Lactobacillus reuteri lysate and the proteome of mouse 3T3-L1 cells on day 2 of adipocyte differentiation

Mouse 3T3-L1 preadipocytes were induced to differentiate into adipocytes, either with or without a lysate of the gut bacterium Lactobacillus reuteri. Both sets of cells were collected on day 2 of differentiation. A bacterial lysate carries cell-wall components that host cells can sense through innate immune receptors, as well as other microbial molecules.

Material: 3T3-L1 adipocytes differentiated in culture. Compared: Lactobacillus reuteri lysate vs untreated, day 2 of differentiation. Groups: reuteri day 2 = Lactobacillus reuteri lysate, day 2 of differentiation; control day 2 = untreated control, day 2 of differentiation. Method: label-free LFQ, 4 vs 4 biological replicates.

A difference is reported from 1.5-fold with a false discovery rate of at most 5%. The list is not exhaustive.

Of 2946 proteins compared, 47 were higher and 28 lower in “reuteri day 2” than in “control day 2”.

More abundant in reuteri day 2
- Serine protease inhibitor A3G (Serpina3g/Serpina3f) [Q5I2A0] — 1500-fold, 4/4 agree, q=7e-10
- Neutrophil gelatinase-associated lipocalin (Lcn2) [P11672] — 32-fold, 4/4 agree, q=1e-09
- Monocyte differentiation antigen CD14 (Cd14) [P10810] — 5.6-fold, 4/4 agree, q=0.004
- Complement C3 (C3) [P01027] — 5-fold, 4/4 agree, q=4e-08
- Pentraxin-related protein PTX3 (Ptx3) [P48759] — 4.7-fold, 4/4 agree, q=4e-07
- Transmembrane protein 176A (Tmem176a) [Q9DCS1] — 4.3-fold, 4/4 agree, q=4e-05
- Cilia- and flagella-associated protein 65 (Cfap65) [Q3V0B4] — 4.3-fold, 4/4 agree, q=3e-05
- Lymphocyte antigen 6A-2/6E-1 (Ly6a) [P05533] — 3.6-fold, 4/4 agree, q=6e-08
- Guanine deaminase (Gda) [Q9R111] — 3.1-fold, 4/4 agree, q=7e-05
- Ceruloplasmin (Cp) [Q61147] — 3-fold, 4/4 agree, q=3e-05
- Nuclear factor NF-kappa-B p100 subunit (Nfkb2) [Q9WTK5] — 2.8-fold, 4/4 agree, q=2e-05
- CAP-Gly domain-containing linker protein 1 (Clip1) [Q922J3] — 2.7-fold, 4/4 agree, q=0.006
- Oncostatin-M-specific receptor subunit beta (Osmr) [O70458] — 2.7-fold, 4/4 agree, q=4e-05
- Interferon-induced transmembrane protein 2 (Ifitm2) [Q99J93] — 2.6-fold, 4/4 agree, q=2e-05
- Carbonyl reductase [NADPH] 2 (Cbr2) [P08074] — 2.6-fold, 4/4 agree, q=1e-05
- Superoxide dismutase [Mn], mitochondrial (Sod2) [P09671] — 2.6-fold, 4/4 agree, q=5e-06
- Phospholipid hydroperoxide glutathione peroxidase GPX4 (Gpx4) [O70325] — 2.5-fold, 4/4 agree, q=0.01
- L-xylulose reductase (Dcxr) [Q91X52] — 2.4-fold, 4/4 agree, q=8e-05
- Proteoglycan 4 (Prg4) [Q9JM99] — 2.3-fold, 4/4 agree, q=0.0001
- Protein FAM162A (Fam162a) [Q9D6U8] — 2.2-fold, 4/4 agree, q=7e-06
- Phospholipid scramblase 1 (Plscr1) [Q9JJ00] — 2-fold, 4/4 agree, q=0.003
- Transmembrane protein 176B (Tmem176b) [Q9R1Q6] — 1.9-fold, 4/4 agree, q=0.006
- Procollagen-lysine,2-oxoglutarate 5-dioxygenase 2 (Plod2) [Q9R0B9] — 1.9-fold, 4/4 agree, q=0.0006
- Histone deacetylase complex subunit SAP18 (Sap18) [O55128] — 1.8-fold, 3/3 agree, q=0.02
- BUB3-interacting and GLEBS motif-containing protein ZNF207 (Znf207) [Q9JMD0] — 1.8-fold, 2/2 agree, q=0.03
- Glycophorin-C (Gypc) [Q78HU7] — 1.7-fold, 4/4 agree, q=0.002
- Annexin A8 (Anxa8) [O35640] — 1.7-fold, 4/4 agree, q=0.001
- [Pyruvate dehydrogenase (acetyl-transferring)] kinase isozyme 1, mitochondrial (Pdk1) [Q8BFP9] — 1.7-fold, 4/4 agree, q=0.0005
- Sorting nexin-18 (Snx18) [Q91ZR2] — 1.7-fold, 4/4 agree, q=0.004
- Ferritin heavy chain (Fth1) [P09528] — 1.7-fold, 4/4 agree, q=1e-05
- Golgi-associated PDZ and coiled-coil motif-containing protein (Gopc) [Q8BH60] — 1.7-fold, 4/4 agree, q=0.03
- Glycogen [starch] synthase, muscle (Gys1) [Q9Z1E4] — 1.7-fold, 4/4 agree, q=1e-05
- 1,4-alpha-glucan-branching enzyme (Gbe1) [Q9D6Y9] — 1.7-fold, 4/4 agree, q=0.0007
- Inositol-3-phosphate synthase 1 (Isyna1) [Q9JHU9] — 1.6-fold, 4/4 agree, q=3e-05
- Tyrosine-protein kinase JAK1 (Jak1) [P52332] — 1.6-fold, 4/4 agree, q=0.02
- Prolyl 4-hydroxylase subunit alpha-2 (P4ha2) [Q60716] — 1.6-fold, 4/4 agree, q=2e-05
- Interferon-induced transmembrane protein 3 (Ifitm3) [Q9CQW9] — 1.6-fold, 4/4 agree, q=0.003
- Phosphoglycerate kinase 1 (Pgk1) [P09411] — 1.6-fold, 4/4 agree, q=4e-06
- ERO1-like protein alpha (Ero1a) [Q8R180] — 1.6-fold, 4/4 agree, q=4e-05
- L-lactate dehydrogenase A chain (Ldha) [P06151] — 1.6-fold, 4/4 agree, q=3e-06
- Phosphoglycerate mutase 1 (Pgam1) [Q9DBJ1] — 1.6-fold, 4/4 agree, q=3e-05
- ATP-dependent 6-phosphofructokinase, liver type (Pfkl) [P12382] — 1.6-fold, 4/4 agree, q=1e-05
- CTP synthase 1 (Ctps1) [P70698] — 1.6-fold, 4/4 agree, q=2e-05
- Calcium-activated chloride channel regulator 3A-1 (Clca3a1) [Q9QX15] — 1.6-fold, 4/4 agree, q=4e-06
- Transcriptional regulator ATRX (Atrx) [Q61687] — 1.6-fold, 4/4 agree, q=0.04
- Triosephosphate isomerase (Tpi1) [P17751] — 1.5-fold, 4/4 agree, q=0.0001
- Probable RNA-binding protein 19 (Rbm19) [Q8R3C6] — 1.5-fold, 4/4 agree, q=0.004

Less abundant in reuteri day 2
- Asporin (Aspn) [Q99MQ4] — 5.7-fold, 4/4 agree, q=1e-05
- Alcohol dehydrogenase 1 (Adh1) [P00329] — 3-fold, 4/4 agree, q=8e-08
- Lipoprotein lipase (Lpl) [P11152] — 2.9-fold, 4/4 agree, q=3e-07
- Sodium/myo-inositol cotransporter (Slc5a3) [Q9JKZ2] — 2.3-fold, 3/3 agree, q=0.004
- Platelet glycoprotein 4 (Cd36) [Q08857] — 2.1-fold, 4/4 agree, q=6e-06
- Tissue factor (F3) [P20352] — 2.1-fold, 4/4 agree, q=0.001
- Protein transport protein Sec16A (Sec16a) [E9QAT4] — 2.1-fold, 4/4 agree, q=0.01
- Glypican-1 (Gpc1) [Q9QZF2] — 2.1-fold, 4/4 agree, q=2e-07
- Biglycan (Bgn) [P28653] — 2.1-fold, 4/4 agree, q=5e-07
- Periostin (Postn) [Q62009] — 1.9-fold, 4/4 agree, q=2e-06
- Mitogen-activated protein kinase kinase kinase 20 (Map3k20) [Q9ESL4] — 1.9-fold, 4/4 agree, q=0.002
- Dipeptidase 1 (Dpep1) [P31428] — 1.8-fold, 4/4 agree, q=1e-05
- Plexin-D1 (Plxnd1) [Q3UH93] — 1.7-fold, 4/4 agree, q=0.01
- Eosinophil cationic-type ribonuclease 3 (Ear3/Ear1) [O35290] — 1.7-fold, 4/4 agree, q=0.0002
- 5'-3' exonuclease PLD3 (Pld3) [O35405] — 1.7-fold, 4/4 agree, q=0.006
- STAM-binding protein (Stambp) [Q9CQ26] — 1.6-fold, 4/4 agree, q=0.0007
- G-protein-signaling modulator 1 (Gpsm1) [Q6IR34] — 1.6-fold, 4/4 agree, q=0.02
- Ferrochelatase, mitochondrial (Fech) [P22315] — 1.6-fold, 4/4 agree, q=0.002
- Neogenin (Neo1) [P97798] — 1.6-fold, 4/4 agree, q=0.009
- Paralemmin-1 (Palm) [Q9Z0P4] — 1.6-fold, 2/2 agree, q=0.03
- Protein-lysine 6-oxidase (Lox) [P28301] — 1.6-fold, 4/4 agree, q=0.0004
- SPARC (Sparc) [P07214] — 1.6-fold, 4/4 agree, q=2e-05
- Pleiotrophin (Ptn) [P63089] — 1.5-fold, 4/4 agree, q=7e-06
- Catalase (Cat) [P24270] — 1.5-fold, 4/4 agree, q=1e-05
- Divergent protein kinase domain 2A (Dipk2a) [Q3USZ8] — 1.5-fold, 4/4 agree, q=0.008
- Matrix metalloproteinase-14 (Mmp14) [P53690] — 1.5-fold, 4/4 agree, q=0.0001
- Arf-GAP with Rho-GAP domain, ANK repeat and PH domain-containing protein 1 (Arap1) [Q4LDD4] — 1.5-fold, 4/4 agree, q=9e-05
- Probable E3 ubiquitin-protein ligase IRF2BPL (Irf2bpl) [Q8K3X4] — 1.5-fold, 3/3 agree, q=0.009

Many of the proteins higher with lysate are inflammatory or acute-phase proteins, including lipocalin-2, complement C3, pentraxin-3, CD14, the NF-κB subunit p100 and the oncostatin-M receptor. This pattern is consistent with innate immune sensing of bacterial material. Lipoprotein lipase and the fatty acid transporter CD36, both involved in lipid uptake by adipocytes, are lower.